**Human bladder dome proteome in benign prostatic obstruction before surgery compared with unobstructed controls**

Benign prostatic hyperplasia in older men can narrow the bladder outlet, a condition called benign prostatic obstruction. The bladder wall then remodels, with inflammation and fibrosis. Biopsies of urothelium-covered muscle from the bladder dome were taken from obstructed men before transurethral resection of the prostate (TURP), the surgery that relieves the obstruction. Controls were mostly patients having cystoscopy during treatment for stones who had normal bladder function and no urinary symptoms.

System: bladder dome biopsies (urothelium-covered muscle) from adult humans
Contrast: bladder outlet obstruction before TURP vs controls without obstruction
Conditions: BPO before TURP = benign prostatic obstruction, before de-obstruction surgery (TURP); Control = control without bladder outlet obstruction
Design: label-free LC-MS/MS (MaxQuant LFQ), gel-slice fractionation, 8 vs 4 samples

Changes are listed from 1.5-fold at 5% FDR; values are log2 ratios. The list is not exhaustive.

Of 2449 proteins tested, 2 were higher and 1 lower in “BPO before TURP” than in “Control”.

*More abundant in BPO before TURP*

| gene name | log2 fold change | same direction in |
| --- | --- | --- |
| LSP1 | +3.8 | 7/7 |
| SERPINB9 | +3.4 | 7/7 |

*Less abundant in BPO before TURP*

| gene name | log2 fold change | same direction in |
| --- | --- | --- |
| MCCC1 | -4.0 | 5/5 |

Three proteins pass the strict test. The two higher ones, lymphocyte-specific protein 1 and serpin B9, an inhibitor of granzyme B, are typical of immune cells and fit an inflammatory infiltrate in the obstructed bladder wall. The mitochondrial leucine-catabolism enzyme MCCC1 is lower, but fold changes this large in label-free data from few controls can arise when a protein sits near the detection limit.